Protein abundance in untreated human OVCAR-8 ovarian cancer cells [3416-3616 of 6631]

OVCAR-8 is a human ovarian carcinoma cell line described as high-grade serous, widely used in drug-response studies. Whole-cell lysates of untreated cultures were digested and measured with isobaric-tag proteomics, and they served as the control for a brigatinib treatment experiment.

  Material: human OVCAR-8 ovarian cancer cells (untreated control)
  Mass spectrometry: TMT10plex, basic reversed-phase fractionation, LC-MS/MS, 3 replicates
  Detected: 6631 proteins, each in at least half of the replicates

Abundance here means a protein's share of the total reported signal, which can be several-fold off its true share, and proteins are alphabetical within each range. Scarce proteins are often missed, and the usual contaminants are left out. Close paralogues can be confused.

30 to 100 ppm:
  AAMDC [Q9H7C9]
  AARS2 [Q5JTZ9]
  ABHD14B [Q96IU4]
  ACSF2 [Q96CM8]
  ACYP1 [P07311]
  ADAMTSL4 [Q6UY14]
  ADGRE2/ADGRE5 [Q9UHX3]
  ADI1 [Q9BV57]
  ADPRS [Q9NX46]
  ALG2 [Q9H553]
  ALKBH8 [Q96BT7]
  AMFR [Q9UKV5]
  AP1G2 [O75843]
  AP1S1 [P61966]
  AP2S1 [P53680]
  APBB1IP [Q7Z5R6]
  ARAF [P10398]
  ARHGAP35 [Q9NRY4]
  ARL1 [P40616]
  ARL3 [P36405]
  ARPIN [Q7Z6K5]
  ASF1B [Q9NVP2]
  ATF7IP [Q6VMQ6]
  ATN1 [P54259]
  ATOX1 [O00244]
  AURKC/AURKB [Q9UQB9]
  BCKDHA [P12694]
  BUD13 [Q9BRD0]
  C1orf52 [Q8N6N3]
  C2orf69 [Q8N8R5]
  CAMK1/CAMK1D [Q14012]
  CASC3 [O15234]
  CASKIN1/CASKIN2 [Q8WXD9]
  CASP8 [Q14790]
  CCDC25 [Q86WR0]
  CCDC43 [Q96MW1]
  CCDC91 [Q7Z6B0]
  CCZ1/CCZ1B [P86791]
  CDC25C [P30307]
  CDCA3 [Q99618]
  CDCA5 [Q96FF9]
  CDK8/CDK19 [P49336]
  CENPV [Q7Z7K6]
  CLCC1 [Q96S66]
  CLSTN1 [O94985]
  CNNM3 [Q8NE01]
  CNOT6/CNOT6L [Q9ULM6]
  CNPY3 [Q9BT09]
  COG7 [P83436]
  COL2A1 [P02458]
  COL4A1/COL4A5 [P02462]
  COMMD9 [Q9P000]
  CPNE2 [Q96FN4]
  CRELD1 [Q96HD1]
  CTNNAL1 [Q9UBT7]
  DAD1 [P61803]
  DAP [P51397]
  DCAF13 [Q9NV06]
  DDX31 [Q9H8H2]
  DERA [Q9Y315]
  DIS3L2 [Q8IYB7]
  DNAAF10 [Q96MX6]
  DUSP12 [Q9UNI6]
  EIF1 [P41567]
  EIF4ENIF1 [Q9NRA8]
  ELMOD2 [Q8IZ81]
  ELP2 [Q6IA86]
  ELP3 [Q9H9T3]
  ERCC4 [Q92889]
  ERLEC1 [Q96DZ1]
  ERLIN1 [O75477]
  FAM118B [Q9BPY3]
  FAM177A1 [Q8N128]
  FARS2 [O95363]
  FBXO22 [Q8NEZ5]
  FKBPL [Q9UIM3]
  FMNL1 [O95466]
  FTSJ1 [Q9UET6]
  FUCA2 [Q9BTY2]
  GAMT [Q14353]
  GCDH [Q92947]
  GCSH [P23434]
  GNPNAT1 [Q96EK6]
  GOLGA5 [Q8TBA6]
  GPN1 [Q9HCN4]
  GPSM1 [Q86YR5]
  GSTK1 [Q9Y2Q3]
  GSTM2/GSTM1/GSTM4/… [P28161]
  GTF2A1 [P52655]
  GTF2H1 [P32780]
  HACL1 [Q9UJ83]
  HCCS [P53701]
  HDGFL3 [Q9Y3E1]
  HERC5 [Q9UII4]
  HLA-C [P10321]
  HSF1/HSF4 [Q00613]
  IBA57 [Q5T440]
  ICAM2 [P13598]
  IDH3G [P51553]
  IGFBP2 [P18065]
  JPH1 [Q9HDC5]
  KLC4 [Q9NSK0]
  LAMA1 [P25391]
  LGALS3 [P17931]
  LNPK [Q9C0E8]
  LOXL2 [Q9Y4K0]
  LSR [Q86X29]
  MAPK14 [Q16539]
  MAPK9 [P45984]
  MEAK7 [Q6P9B6]
  MED6 [O75586]
  MICALL2 [Q8IY33]
  MPDZ [O75970]
  MTMR2 [Q13614]
  MYD88 [Q99836]
  NCKIPSD [Q9NZQ3]
  NDUFA7 [O95182]
  NDUFB3 [O43676]
  NEDD4L [Q96PU5]
  NFXL1 [Q6ZNB6]
  NME3 [Q13232]
  NOB1 [Q9ULX3]
  NPTN [Q9Y639]
  NR3C1 [P04150]
  NSMCE2 [Q96MF7]
  NUDT16 [Q96DE0]
  NUDT19 [A8MXV4]
  ORC4 [O43929]
  OVCA2 [Q8WZ82]
  PCF11 [O94913]
  PCGF2/BMI1 [P35227]
  PDCD6 [O75340]
  PDP1 [Q9P0J1]
  PEG10 [Q86TG7]
  PEX14 [O75381]
  PEX5 [P50542]
  PI4KA/PI4KAP2/PI4KAP1 [P42356]
  PINX1 [Q96BK5]
  PITHD1 [Q9GZP4]
  PLCH1 [Q4KWH8]
  PNO1 [Q9NRX1]
  PNPO [Q9NVS9]
  POGLUT2 [Q6UW63]
  POLA2 [Q14181]
  POLR1D [P0DPB6]
  POLR3C [Q9BUI4]
  PRKRA [O75569]
  PSMB8 [P28062]
  PSMD9 [O00233]
  PSRC1 [Q6PGN9]
  QDPR [P09417]
  RABL3 [Q5HYI8]
  RAP2B [P61225]
  RBMS2 [Q15434]
  RDH13 [Q8NBN7]
  RSRC1 [Q96IZ7]
  SCPEP1 [Q9HB40]
  SHTN1 [A0MZ66]
  SIKE1 [Q9BRV8]
  SLC25A18/SLC25A22 [Q9H1K4]
  SLC25A19 [Q9HC21]
  SLC29A1 [Q99808]
  SLC2A1 [P11166]
  SLC39A7 [Q92504]
  SMAP1 [Q8IYB5]
  SMG9 [Q9H0W8]
  SNRNP27 [Q8WVK2]
  SNRPB2 [P08579]
  SOD2 [P04179]
  SPC24 [Q8NBT2]
  SRA1 [Q9HD15]
  SRP9 [P49458]
  SSR3 [Q9UNL2]
  STBD1 [O95210]
  STK4 [Q13043]
  STX3 [Q13277]
  SVIP/CCDC194 [Q8NHG7]
  TBC1D5 [Q92609]
  TIA1 [P31483]
  TIMM23B/TIMM23 [Q5SRD1]
  TLN2 [Q9Y4G6]
  TMEM109 [Q9BVC6]
  TMEM165 [Q9HC07]
  TNS1 [Q9HBL0]
  TOR4A [Q9NXH8]
  TRIM47 [Q96LD4]
  TRMT13 [Q9NUP7]
  TTC28 [Q96AY4]
  TUFT1 [Q9NNX1]
  TUT4 [Q5TAX3]
  TWSG1 [Q9GZX9]
  TYMP [P19971]
  UQCRQ [O14949]
  UTP25 [Q68CQ4]
  VEZT [Q9HBM0]
  VPS26B [Q4G0F5]
  WBP4 [O75554]
  WDR11 [Q9BZH6]
  WDR74 [Q6RFH5]
  YKT6 [O15498]
  ZNF330 [Q9Y3S2]